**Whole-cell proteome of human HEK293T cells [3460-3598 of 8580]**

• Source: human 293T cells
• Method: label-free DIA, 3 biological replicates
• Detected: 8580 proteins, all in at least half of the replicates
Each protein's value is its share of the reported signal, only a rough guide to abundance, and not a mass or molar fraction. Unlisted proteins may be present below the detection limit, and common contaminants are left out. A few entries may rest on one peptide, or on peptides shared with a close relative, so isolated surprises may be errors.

gene	description	share (ppm)	detected_in
SLU7	Pre-mRNA-splicing factor SLU7	36	3/3
FMC1	Protein FMC1 homolog	36	3/3
CDK12	Cyclin-dependent kinase 12	36	3/3
RBBP6	E3 ubiquitin-protein ligase RBBP6	36	3/3
RABEP1	Rab GTPase-binding effector protein 1	36	3/3
CRYZ	Quinone oxidoreductase	36	3/3
ANK2	Ankyrin-2	36	3/3
PMF1	Polyamine-modulated factor 1	36	3/3
EPB41L3	Band 4.1-like protein 3	36	3/3
PTPN6	Tyrosine-protein phosphatase non-receptor type 6	36	3/3
HDHD3	Haloacid dehalogenase-like hydrolase domain-containing protein 3	36	3/3
TTN	Titin	36	3/3
TMEM126A	Transmembrane protein 126A	36	3/3
MAN2B1	Lysosomal alpha-mannosidase	36	3/3
CCNH	Cyclin-H	36	3/3
VHL	von Hippel-Lindau disease tumor suppressor	36	3/3
CWC27	Spliceosome-associated protein CWC27 homolog	36	3/3
SIPA1	Signal-induced proliferation-associated protein 1	35	3/3
MPP7	MAGUK p55 subfamily member 7	35	3/3
GCSH	Glycine cleavage system H protein, mitochondrial	35	3/3
NUCB2	Nucleobindin-2	35	3/3
DIABLO	Diablo IAP-binding mitochondrial protein	35	3/3
NUB1	NEDD8 ultimate buster 1	35	3/3
CDK5RAP1	Mitochondrial tRNA methylthiotransferase CDK5RAP1	35	3/3
NXT1	NTF2-related export protein 1	35	3/3
CLK3	Dual specificity protein kinase CLK3	35	3/3
NACC1	Nucleus accumbens-associated protein 1	35	3/3
HIGD2A	HIG1 domain family member 2A, mitochondrial	35	3/3
GABARAP	Gamma-aminobutyric acid receptor-associated protein	35	3/3
KGD4	Alpha-ketoglutarate dehydrogenase component 4	35	3/3
CHCHD1	Small ribosomal subunit protein mS37	35	3/3
NSUN6	tRNA (cytosine(72)-C(5))-methyltransferase NSUN6	35	3/3
FBXO22	F-box only protein 22	35	3/3
TELO2	Telomere length regulation protein TEL2 homolog	35	3/3
PLD3	5'-3' exonuclease PLD3	35	3/3
BUB1B	Mitotic checkpoint serine/threonine-protein kinase BUB1 beta	35	3/3
SLC6A15	Sodium-dependent neutral amino acid transporter B(0)AT2	35	3/3
FBRS	Probable fibrosin-1	35	3/3
CTH	Cystathionine gamma-lyase	35	3/3
MAD1L1	Mitotic spindle assembly checkpoint protein MAD1	35	3/3
TMEM209	Transmembrane protein 209	35	3/3
ZWILCH	Protein zwilch homolog	35	3/3
ZFPL1	Zinc finger protein-like 1	35	3/3
ABLIM1	Actin-binding LIM protein 1	35	3/3
TEAD2	Transcriptional enhancer factor TEF-4	35	2/3
SNX18	Sorting nexin-18	35	3/3
PMM1	Phosphomannomutase 1	35	3/3
EXOC6	Exocyst complex component 6	35	3/3
PTGES2	Prostaglandin E synthase 2	35	3/3
GPX4	Phospholipid hydroperoxide glutathione peroxidase GPX4	35	3/3
RABGGTB	Geranylgeranyl transferase type-2 subunit beta	35	3/3
TMEM97	Sigma intracellular receptor 2	35	3/3
ROBO1	Roundabout homolog 1	35	3/3
NAGK	N-acetyl-D-glucosamine kinase	35	3/3
SCAF1	Splicing factor, arginine/serine-rich 19	35	3/3
CBX8	Chromobox protein homolog 8	35	3/3
EPS15	Epidermal growth factor receptor substrate 15	35	3/3
GTF3C6	General transcription factor 3C polypeptide 6	35	3/3
BABAM1	BRISC and BRCA1-A complex member 1	35	3/3
L1RE1	LINE-1 retrotransposable element ORF1 protein	35	3/3
FAM241B	Protein FAM241B	35	3/3
LMO7	LIM domain only protein 7	35	3/3
BCS1L	Mitochondrial chaperone BCS1	35	3/3
ACTR5	Actin-related protein 5	35	3/3
PNMA1	Paraneoplastic antigen Ma1	35	3/3
SC5D	Lathosterol oxidase	35	3/3
IDH3G	Isocitrate dehydrogenase [NAD] subunit gamma, mitochondrial	35	3/3
AURKA	Aurora kinase A	35	3/3
OTUD6B	Deubiquitinase OTUD6B	35	3/3
ATRIP	ATR-interacting protein	35	3/3
SAMD1	Sterile alpha motif domain-containing protein 1	35	3/3
TM7SF2	Delta(14)-sterol reductase TM7SF2	35	3/3
SEPTIN6	Septin-6	35	3/3
RSBN1L	Lysine-specific demethylase RSBN1L	35	3/3
ZC3HC1	Zinc finger C3HC-type protein 1	35	3/3
TNIK	TRAF2 and NCK-interacting protein kinase	34	3/3
CFAP20	Cilia- and flagella-associated protein 20	34	3/3
ZMAT2	Zinc finger matrin-type protein 2	34	3/3
SHTN1	Shootin-1	34	3/3
SMARCC2	SWI/SNF complex subunit SMARCC2	34	3/3
CAMLG	Guided entry of tail-anchored proteins factor CAMLG	34	3/3
PHKA1	Phosphorylase b kinase regulatory subunit alpha, skeletal muscle isoform	34	3/3
DNAJC10	DnaJ homolog subfamily C member 10	34	3/3
OTUD4	OTU domain-containing protein 4	34	3/3
FTO	Alpha-ketoglutarate-dependent dioxygenase FTO	34	3/3
SUN2	SUN domain-containing protein 2	34	3/3
ATL3	Atlastin-3	34	3/3
RANBP9	Ran-binding protein 9	34	3/3
EP300	Histone acetyltransferase p300	34	3/3
MAN1A1	Mannosyl-oligosaccharide 1,2-alpha-mannosidase IA	34	3/3
DHTKD1	2-oxoadipate dehydrogenase complex component E1	34	3/3
EAF1	ELL-associated factor 1	34	3/3
GCLC	Glutamate--cysteine ligase catalytic subunit	34	3/3
MED29	Mediator of RNA polymerase II transcription subunit 29	34	3/3
PON2	Serum paraoxonase/arylesterase 2	34	3/3
CERS2	Ceramide synthase 2	34	3/3
MAP2K7	Dual specificity mitogen-activated protein kinase kinase 7	34	3/3
REEP5	Receptor expression-enhancing protein 5	34	3/3
DCTN6	Dynactin subunit 6	34	3/3
SWAP70	Switch-associated protein 70	34	3/3
ERLIN1	Erlin-1	34	3/3
NSUN5	28S rRNA (cytosine-C(5))-methyltransferase	34	3/3
AK6	Adenylate kinase isoenzyme 6	34	3/3
RDH10	Retinol dehydrogenase 10	34	3/3
PRKCD	Protein kinase C delta type	34	3/3
AMFR	E3 ubiquitin-protein ligase AMFR	34	3/3
CDC16	Cell division cycle protein 16 homolog	34	3/3
TEX264	Testis-expressed protein 264	34	3/3
RASAL3	RAS protein activator like-3	34	3/3
MPHOSPH8	M-phase phosphoprotein 8	34	3/3
UACA	Uveal autoantigen with coiled-coil domains and ankyrin repeats	34	3/3
CUL4A	Cullin-4A	34	3/3
CDKAL1	Threonylcarbamoyladenosine tRNA methylthiotransferase	34	3/3
PPP1R12A	Protein phosphatase 1 regulatory subunit 12A	34	3/3
GPSM1	G-protein-signaling modulator 1	34	3/3
RBM41	RNA-binding protein 41	34	3/3
CD9	CD9 antigen	34	3/3
CDCA5	Sororin	34	3/3
ORC2	Origin recognition complex subunit 2	34	3/3
SMIM20	Small integral membrane protein 20	34	3/3
LRRC41	Leucine-rich repeat-containing protein 41	34	3/3
GLRX5	Glutaredoxin-related protein 5, mitochondrial	34	3/3
CPS1	Carbamoyl-phosphate synthase [ammonia], mitochondrial	34	3/3
MYO1E	Unconventional myosin-Ie	34	3/3
USP11	Ubiquitin carboxyl-terminal hydrolase 11	34	3/3
NDUFS5	NADH dehydrogenase [ubiquinone] iron-sulfur protein 5	34	3/3
TCF25	Ribosome quality control complex subunit TCF25	34	3/3
LYPLAL1	Lysophospholipase-like protein 1	34	3/3
CDK7	Cyclin-dependent kinase 7	34	3/3
TOLLIP	Toll-interacting protein	33	3/3
CRTC2	CREB-regulated transcription coactivator 2	33	3/3
RNGTT	mRNA-capping enzyme	33	3/3
NELFCD	Negative elongation factor C/D	33	3/3
RPL22L1	Ribosomal protein eL22-like	33	3/3
HEATR6	HEAT repeat-containing protein 6	33	3/3
HIF1AN	Hypoxia-inducible factor 1-alpha inhibitor	33	3/3
DCUN1D1	DCN1-like protein 1	33	3/3
PAGR1	PAXIP1-associated glutamate-rich protein 1	33	3/3
PUM3	Pumilio homolog 3	33	3/3